== Peptidyl-prolyl cis-trans isomerase 3 (cyn-3) in Caenorhabditis elegans ==

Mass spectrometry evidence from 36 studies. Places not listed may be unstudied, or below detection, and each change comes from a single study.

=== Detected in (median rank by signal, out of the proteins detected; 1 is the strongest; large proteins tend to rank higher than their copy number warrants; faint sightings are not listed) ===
  dauer larva	no. 150 of 3100 (1 study)
  whole worm	no. 120 of 1400 (1 study)
  whole body	no. 220 of 4700 (9 studies, middle half 160 to 340)
  L4 larva	no. 210 of 3800 (2 studies, 200 to 230)
  embryo	no. 190 of 1900 (1 study)
  whole animal	no. 320 of 4700 (4 studies, 160 to 480)
  larva	no. 290 of 3300 (1 study)
  adult worm	no. 280 of 2100 (1 study)
  whole organism	no. 470 of 4100 (6 studies, 250 to 860)
  gonad	no. 450 of 2500 (1 study)
  germline	no. 270 of 720 (1 study)
  intestine	no. 660 of 2100 (1 study)
  young adult	no. 860 of 3000 (4 studies, 340 to 1500)
  gravid adult	no. 1500 of 3400 (1 study)

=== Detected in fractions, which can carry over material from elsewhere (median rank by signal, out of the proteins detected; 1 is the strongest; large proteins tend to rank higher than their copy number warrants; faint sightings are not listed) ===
  whole-animal lysate, soluble fraction	no. 250 of 4000 (1 study)
  whole animal, insoluble fraction	no. 500 of 3900 (1 study)
  whole-animal lysate, insoluble fraction	no. 560 of 2700 (1 study)
  L4 larva, mitochondria	no. 870 of 5900 (1 study)

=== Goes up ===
  whole day 5 adult Caenorhabditis elegans worms; rpn-6 RNAi vs empty vector RNAi: quantified only in rpn-6 RNAi (n=3)

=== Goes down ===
  single whole adult Caenorhabditis elegans worms; adult day 10 vs adult day 5: 1.7x (n=10)
  whole daf-2(e1370) mutant Caenorhabditis elegans larvae; L3 larvae (exiting dauer) vs dauer larvae: 2x (n=3)
  insoluble protein aggregates from Caenorhabditis elegans; day 6 vs day 0, wild type: 1.6x (n=3)
  insoluble fraction of lysate from non-synchronized hsp-17 deletion Caenorhabditis elegans heated at 37 °C; added Sip1 vs no added chaperone: 1.7x (n=4)

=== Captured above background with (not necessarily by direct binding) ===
  anti-PID-1 immunoprecipitations from nongravid adult Caenorhabditis elegans extracts; PID-1 immunoprecipitation from wild type vs from pid-1 mutant: 2.1x (n=4)
  anti-GFP immunoprecipitates from extracts of Caenorhabditis elegans embryos; TEBP-2::GFP IP vs untagged N2 IP: 2.1x (n=4, technical repeats)
  TurboID proximity-labelling pull-downs from adult Caenorhabditis elegans; TurboID::NPP-14 pull-down vs TurboID::PIE-1 3'UTR control: 6.7x (n=3)

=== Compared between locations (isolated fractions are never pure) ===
  Caenorhabditis elegans; gonad vs intestine, tissue pooled from five worms: 1.5x higher (n=4)
  Caenorhabditis elegans; gonad vs intestine: 3.9x higher (n=3)